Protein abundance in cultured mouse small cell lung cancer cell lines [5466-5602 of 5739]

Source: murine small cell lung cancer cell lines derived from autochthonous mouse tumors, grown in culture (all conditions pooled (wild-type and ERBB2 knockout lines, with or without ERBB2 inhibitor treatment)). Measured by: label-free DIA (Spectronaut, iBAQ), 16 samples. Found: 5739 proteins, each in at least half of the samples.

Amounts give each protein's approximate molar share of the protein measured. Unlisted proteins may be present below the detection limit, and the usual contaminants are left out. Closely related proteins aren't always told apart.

{"rank": 5466, "gene": "Nfatc2ip", "accession": "O09130", "amount (ppm)": 0.41, "seen in": "15/16"}
{"rank": 5467, "gene": "Ptpre", "accession": "P49446", "amount (ppm)": 0.41, "seen in": "16/16"}
{"rank": 5468, "gene": "Acan", "accession": "Q61282", "amount (ppm)": 0.41, "seen in": "13/16"}
{"rank": 5469, "gene": "Knl1", "accession": "Q66JQ7", "amount (ppm)": 0.41, "seen in": "16/16"}
{"rank": 5470, "gene": "Tinf2", "accession": "Q9QXG9", "amount (ppm)": 0.41, "seen in": "16/16"}
{"rank": 5471, "gene": "Shq1", "accession": "Q7TMX5", "amount (ppm)": 0.41, "seen in": "14/16"}
{"rank": 5472, "gene": "Afg1l", "accession": "Q3V384", "amount (ppm)": 0.4, "seen in": "14/16"}
{"rank": 5473, "gene": "Myl6b", "accession": "Q8CI43", "amount (ppm)": 0.4, "seen in": "15/16"}
{"rank": 5474, "gene": "Ska3", "accession": "Q8C263", "amount (ppm)": 0.4, "seen in": "13/16"}
{"rank": 5475, "gene": "Pwwp2a", "accession": "Q69Z61", "amount (ppm)": 0.4, "seen in": "16/16"}
{"rank": 5476, "gene": "Pikfyve", "accession": "Q9Z1T6", "amount (ppm)": 0.4, "seen in": "11/16"}
{"rank": 5477, "gene": "Pafah2", "accession": "Q8VDG7", "amount (ppm)": 0.4, "seen in": "12/16"}
{"rank": 5478, "gene": "Arhgap8", "accession": "Q9CXP4", "amount (ppm)": 0.39, "seen in": "10/16"}
{"rank": 5479, "gene": "Map1a", "accession": "Q9QYR6", "amount (ppm)": 0.39, "seen in": "14/16"}
{"rank": 5480, "gene": "Fig4", "accession": "Q91WF7", "amount (ppm)": 0.39, "seen in": "16/16"}
{"rank": 5481, "gene": "Mtcl2", "accession": "E1U8D0", "amount (ppm)": 0.39, "seen in": "16/16"}
{"rank": 5482, "gene": "Prkab2", "accession": "Q6PAM0", "amount (ppm)": 0.39, "seen in": "14/16"}
{"rank": 5483, "gene": "Ddhd1", "accession": "Q80YA3", "amount (ppm)": 0.39, "seen in": "16/16"}
{"rank": 5484, "gene": "Sav1", "accession": "Q8VEB2", "amount (ppm)": 0.39, "seen in": "9/16"}
{"rank": 5485, "gene": "Gpatch1", "accession": "Q9DBM1", "amount (ppm)": 0.38, "seen in": "15/16"}
{"rank": 5486, "gene": "Cyp2s1", "accession": "Q9DBX6", "amount (ppm)": 0.38, "seen in": "11/16"}
{"rank": 5487, "gene": "Rmdn2", "accession": "Q8BSE0", "amount (ppm)": 0.38, "seen in": "16/16"}
{"rank": 5488, "gene": "Ap3m2", "accession": "Q8R2R9", "amount (ppm)": 0.38, "seen in": "14/16"}
{"rank": 5489, "gene": "Usp36", "accession": "B1AQJ2", "amount (ppm)": 0.38, "seen in": "14/16"}
{"rank": 5490, "gene": "Erbb3", "accession": "Q61526", "amount (ppm)": 0.37, "seen in": "15/16"}
{"rank": 5491, "gene": "Man2a2", "accession": "Q8BRK9", "amount (ppm)": 0.37, "seen in": "14/16"}
{"rank": 5492, "gene": "Ryr2", "accession": "E9Q401", "amount (ppm)": 0.37, "seen in": "16/16"}
{"rank": 5493, "gene": "Tnrc6a", "accession": "Q3UHK8", "amount (ppm)": 0.37, "seen in": "13/16"}
{"rank": 5494, "gene": "Nprl3", "accession": "Q8VIJ8", "amount (ppm)": 0.36, "seen in": "15/16"}
{"rank": 5495, "gene": "Ppm1l", "accession": "Q8BHN0", "amount (ppm)": 0.36, "seen in": "8/16"}
{"rank": 5496, "gene": "Qrsl1", "accession": "Q9CZN8", "amount (ppm)": 0.36, "seen in": "16/16"}
{"rank": 5497, "gene": "Cog3", "accession": "Q8CI04", "amount (ppm)": 0.36, "seen in": "16/16"}
{"rank": 5498, "gene": "Fbxo4", "accession": "Q8CHQ0", "amount (ppm)": 0.36, "seen in": "12/16"}
{"rank": 5499, "gene": "Pias2", "accession": "Q8C5D8", "amount (ppm)": 0.35, "seen in": "9/16"}
{"rank": 5500, "gene": "Plekhg2", "accession": "Q6KAU7", "amount (ppm)": 0.35, "seen in": "16/16"}
{"rank": 5501, "gene": "Brd1", "accession": "G5E8P1", "amount (ppm)": 0.35, "seen in": "16/16"}
{"rank": 5502, "gene": "Fbxl6", "accession": "Q9QXW0", "amount (ppm)": 0.35, "seen in": "16/16"}
{"rank": 5503, "gene": "Pms2", "accession": "P54279", "amount (ppm)": 0.35, "seen in": "16/16"}
{"rank": 5504, "gene": "Mmab", "accession": "Q9D273", "amount (ppm)": 0.34, "seen in": "8/16"}
{"rank": 5505, "gene": "Sh3rf1", "accession": "Q69ZI1", "amount (ppm)": 0.34, "seen in": "16/16"}
{"rank": 5506, "gene": "Maco1", "accession": "Q7TQE6", "amount (ppm)": 0.34, "seen in": "16/16"}
{"rank": 5507, "gene": "Jag1", "accession": "Q9QXX0", "amount (ppm)": 0.34, "seen in": "13/16"}
{"rank": 5508, "gene": "Trpm4", "accession": "Q7TN37", "amount (ppm)": 0.34, "seen in": "16/16"}
{"rank": 5509, "gene": "Gas2l1", "accession": "Q8JZP9", "amount (ppm)": 0.33, "seen in": "11/16"}
{"rank": 5510, "gene": "Vcam1", "accession": "P29533", "amount (ppm)": 0.33, "seen in": "13/16"}
{"rank": 5511, "gene": "Piezo1", "accession": "E2JF22", "amount (ppm)": 0.33, "seen in": "16/16"}
{"rank": 5512, "gene": "Znf516", "accession": "Q7TSH3", "amount (ppm)": 0.33, "seen in": "16/16"}
{"rank": 5513, "gene": "Cdan1", "accession": "Q8CC12", "amount (ppm)": 0.33, "seen in": "16/16"}
{"rank": 5514, "gene": "Pigu", "accession": "Q8K358", "amount (ppm)": 0.32, "seen in": "8/16"}
{"rank": 5515, "gene": "Fhip1b", "accession": "Q3U2I3", "amount (ppm)": 0.32, "seen in": "16/16"}
{"rank": 5516, "gene": "Tti1", "accession": "Q91V83", "amount (ppm)": 0.32, "seen in": "15/16"}
{"rank": 5517, "gene": "Tsc1", "accession": "Q9EP53", "amount (ppm)": 0.32, "seen in": "16/16"}
{"rank": 5518, "gene": "Nab1", "accession": "Q61122", "amount (ppm)": 0.32, "seen in": "11/16"}
{"rank": 5519, "gene": "Kyat3", "accession": "Q71RI9", "amount (ppm)": 0.32, "seen in": "16/16"}
{"rank": 5520, "gene": "Ankrd44", "accession": "B2RXR6", "amount (ppm)": 0.32, "seen in": "16/16"}
{"rank": 5521, "gene": "Med13", "accession": "Q5SWW4", "amount (ppm)": 0.31, "seen in": "16/16"}
{"rank": 5522, "gene": "Pak6", "accession": "Q3ULB5", "amount (ppm)": 0.31, "seen in": "10/16"}
{"rank": 5523, "gene": "Suv39h2", "accession": "Q9EQQ0", "amount (ppm)": 0.31, "seen in": "15/16"}
{"rank": 5524, "gene": "Rbsn", "accession": "Q80Y56", "amount (ppm)": 0.31, "seen in": "13/16"}
{"rank": 5525, "gene": "Dnajb2", "accession": "Q9QYI5", "amount (ppm)": 0.31, "seen in": "10/16"}
{"rank": 5526, "gene": "Hgfac", "accession": "Q9R098", "amount (ppm)": 0.3, "seen in": "10/16"}
{"rank": 5527, "gene": "Csad", "accession": "Q9DBE0", "amount (ppm)": 0.3, "seen in": "12/16"}
{"rank": 5528, "gene": "Tango6", "accession": "Q8C3S2", "amount (ppm)": 0.3, "seen in": "10/16"}
{"rank": 5529, "gene": "Cyb5r4", "accession": "Q3TDX8", "amount (ppm)": 0.3, "seen in": "16/16"}
{"rank": 5530, "gene": "Pik3ca", "accession": "P42337", "amount (ppm)": 0.3, "seen in": "16/16"}
{"rank": 5531, "gene": "Mlh1", "accession": "Q9JK91", "amount (ppm)": 0.3, "seen in": "14/16"}
{"rank": 5532, "gene": "Snx30", "accession": "Q8CE50", "amount (ppm)": 0.3, "seen in": "11/16"}
{"rank": 5533, "gene": "Fbxl20", "accession": "Q9CZV8", "amount (ppm)": 0.3, "seen in": "10/16"}
{"rank": 5534, "gene": "Drosha", "accession": "Q5HZJ0", "amount (ppm)": 0.29, "seen in": "15/16"}
{"rank": 5535, "gene": "Dop1a", "accession": "Q8BL99", "amount (ppm)": 0.29, "seen in": "15/16"}
{"rank": 5536, "gene": "Esrra", "accession": "O08580", "amount (ppm)": 0.29, "seen in": "12/16"}
{"rank": 5537, "gene": "Ralgapa2", "accession": "A3KGS3", "amount (ppm)": 0.29, "seen in": "16/16"}
{"rank": 5538, "gene": "Fam120c", "accession": "Q8C3F2", "amount (ppm)": 0.29, "seen in": "12/16"}
{"rank": 5539, "gene": "Lama3", "accession": "Q61789", "amount (ppm)": 0.28, "seen in": "15/16"}
{"rank": 5540, "gene": "Slc25a25", "accession": "A2ASZ8", "amount (ppm)": 0.28, "seen in": "8/16"}
{"rank": 5541, "gene": "Ddx11", "accession": "Q6AXC6", "amount (ppm)": 0.27, "seen in": "16/16"}
{"rank": 5542, "gene": "Fyn", "accession": "P39688", "amount (ppm)": 0.27, "seen in": "16/16"}
{"rank": 5543, "gene": "Fbxo28", "accession": "Q8BIG4", "amount (ppm)": 0.27, "seen in": "8/16"}
{"rank": 5544, "gene": "Tmem186", "accession": "Q9CR76", "amount (ppm)": 0.27, "seen in": "13/16"}
{"rank": 5545, "gene": "Pan2", "accession": "Q8BGF7", "amount (ppm)": 0.27, "seen in": "14/16"}
{"rank": 5546, "gene": "Lox", "accession": "P28301", "amount (ppm)": 0.27, "seen in": "11/16"}
{"rank": 5547, "gene": "Myo3b", "accession": "Q1EG27", "amount (ppm)": 0.27, "seen in": "13/16"}
{"rank": 5548, "gene": "Tfb2m", "accession": "Q3TL26", "amount (ppm)": 0.27, "seen in": "12/16"}
{"rank": 5549, "gene": "Eml6", "accession": "Q5SQM0", "amount (ppm)": 0.26, "seen in": "14/16"}
{"rank": 5550, "gene": "Pld1", "accession": "Q9Z280", "amount (ppm)": 0.26, "seen in": "11/16"}
{"rank": 5551, "gene": "Chfr", "accession": "Q810L3", "amount (ppm)": 0.26, "seen in": "9/16"}
{"rank": 5552, "gene": "Spg11", "accession": "Q3UHA3", "amount (ppm)": 0.26, "seen in": "16/16"}
{"rank": 5553, "gene": "Aspm", "accession": "Q8CJ27", "amount (ppm)": 0.26, "seen in": "14/16"}
{"rank": 5554, "gene": "Slc30a5", "accession": "Q8R4H9", "amount (ppm)": 0.26, "seen in": "10/16"}
{"rank": 5555, "gene": "Spag5", "accession": "Q7TME2", "amount (ppm)": 0.26, "seen in": "15/16"}
{"rank": 5556, "gene": "Scai", "accession": "Q8C8N2", "amount (ppm)": 0.26, "seen in": "16/16"}
{"rank": 5557, "gene": "Klrg2", "accession": "Q3UM83", "amount (ppm)": 0.26, "seen in": "11/16"}
{"rank": 5558, "gene": "Cep85", "accession": "Q8BMK0", "amount (ppm)": 0.26, "seen in": "14/16"}
{"rank": 5559, "gene": "Bltp3b", "accession": "A2RSJ4", "amount (ppm)": 0.26, "seen in": "16/16"}
{"rank": 5560, "gene": "Mical3", "accession": "Q8CJ19", "amount (ppm)": 0.26, "seen in": "16/16"}
{"rank": 5561, "gene": "Sirt1", "accession": "Q923E4", "amount (ppm)": 0.26, "seen in": "15/16"}
{"rank": 5562, "gene": "Styk1", "accession": "Q6J9G1", "amount (ppm)": 0.26, "seen in": "14/16"}
{"rank": 5563, "gene": "Arfrp1", "accession": "Q8BXL7", "amount (ppm)": 0.25, "seen in": "10/16"}
{"rank": 5564, "gene": "Lpcat2", "accession": "Q8BYI6", "amount (ppm)": 0.25, "seen in": "15/16"}
{"rank": 5565, "gene": "Zbed6", "accession": "D2EAC2", "amount (ppm)": 0.25, "seen in": "16/16"}
{"rank": 5566, "gene": "Paat", "accession": "Q9D2Q3", "amount (ppm)": 0.25, "seen in": "16/16"}
{"rank": 5567, "gene": "Clk2", "accession": "O35491", "amount (ppm)": 0.25, "seen in": "14/16"}
{"rank": 5568, "gene": "Phlpp2", "accession": "Q8BXA7", "amount (ppm)": 0.25, "seen in": "16/16"}
{"rank": 5569, "gene": "Mical2", "accession": "Q8BML1", "amount (ppm)": 0.25, "seen in": "16/16"}
{"rank": 5570, "gene": "Lysmd1", "accession": "Q9D0E3", "amount (ppm)": 0.25, "seen in": "8/16"}
{"rank": 5571, "gene": "Amacr", "accession": "O09174", "amount (ppm)": 0.24, "seen in": "10/16"}
{"rank": 5572, "gene": "Map3k4", "accession": "O08648", "amount (ppm)": 0.24, "seen in": "14/16"}
{"rank": 5573, "gene": "Inpp1", "accession": "P49442", "amount (ppm)": 0.24, "seen in": "9/16"}
{"rank": 5574, "gene": "Rufy3", "accession": "Q9D394", "amount (ppm)": 0.24, "seen in": "14/16"}
{"rank": 5575, "gene": "Kdm3a", "accession": "Q6PCM1", "amount (ppm)": 0.24, "seen in": "15/16"}
{"rank": 5576, "gene": "Pkd2", "accession": "O35245", "amount (ppm)": 0.23, "seen in": "16/16"}
{"rank": 5577, "gene": "Blnk", "accession": "Q9QUN3", "amount (ppm)": 0.23, "seen in": "11/16"}
{"rank": 5578, "gene": "Eya3", "accession": "P97480", "amount (ppm)": 0.23, "seen in": "13/16"}
{"rank": 5579, "gene": "Lyg2", "accession": "Q3V1I0", "amount (ppm)": 0.23, "seen in": "12/16"}
{"rank": 5580, "gene": "Limk2", "accession": "O54785", "amount (ppm)": 0.23, "seen in": "11/16"}
{"rank": 5581, "gene": "Nfrkb", "accession": "Q6PIJ4", "amount (ppm)": 0.23, "seen in": "16/16"}
{"rank": 5582, "gene": "Usp43", "accession": "Q8BUM9", "amount (ppm)": 0.23, "seen in": "16/16"}
{"rank": 5583, "gene": "Entpd5", "accession": "Q9WUZ9", "amount (ppm)": 0.22, "seen in": "12/16"}
{"rank": 5584, "gene": "B3galt6", "accession": "Q91Z92", "amount (ppm)": 0.22, "seen in": "15/16"}
{"rank": 5585, "gene": "Znf629", "accession": "Q6A085", "amount (ppm)": 0.22, "seen in": "13/16"}
{"rank": 5586, "gene": "Shroom3", "accession": "Q9QXN0", "amount (ppm)": 0.22, "seen in": "9/16"}
{"rank": 5587, "gene": "Myh4", "accession": "Q5SX39", "amount (ppm)": 0.22, "seen in": "10/16"}
{"rank": 5588, "gene": "Ythdc2", "accession": "B2RR83", "amount (ppm)": 0.21, "seen in": "16/16"}
{"rank": 5589, "gene": "Cp", "accession": "Q61147", "amount (ppm)": 0.21, "seen in": "11/16"}
{"rank": 5590, "gene": "Ttc38", "accession": "A3KMP2", "amount (ppm)": 0.21, "seen in": "16/16"}
{"rank": 5591, "gene": "Cutc", "accession": "Q9D8X1", "amount (ppm)": 0.21, "seen in": "14/16"}
{"rank": 5592, "gene": "Zfyve16", "accession": "Q80U44", "amount (ppm)": 0.21, "seen in": "15/16"}
{"rank": 5593, "gene": "Irs1", "accession": "P35569", "amount (ppm)": 0.21, "seen in": "15/16"}
{"rank": 5594, "gene": "Rreb1", "accession": "Q3UH06", "amount (ppm)": 0.21, "seen in": "16/16"}
{"rank": 5595, "gene": "Kiaa1549", "accession": "Q68FD9", "amount (ppm)": 0.21, "seen in": "9/16"}
{"rank": 5596, "gene": "Zkscan1", "accession": "Q8BGS3", "amount (ppm)": 0.2, "seen in": "11/16"}
{"rank": 5597, "gene": "N4bp2l2", "accession": "Q8JZS6", "amount (ppm)": 0.2, "seen in": "9/16"}
{"rank": 5598, "gene": "Gpatch8", "accession": "A2A6A1", "amount (ppm)": 0.19, "seen in": "16/16"}
{"rank": 5599, "gene": "Wdr41", "accession": "Q3UDP0", "amount (ppm)": 0.19, "seen in": "10/16"}
{"rank": 5600, "gene": "Parp9", "accession": "Q8CAS9", "amount (ppm)": 0.19, "seen in": "12/16"}
{"rank": 5601, "gene": "Pcdh12", "accession": "O55134", "amount (ppm)": 0.19, "seen in": "12/16"}
{"rank": 5602, "gene": "Smurf2", "accession": "A2A5Z6", "amount (ppm)": 0.19, "seen in": "14/16"}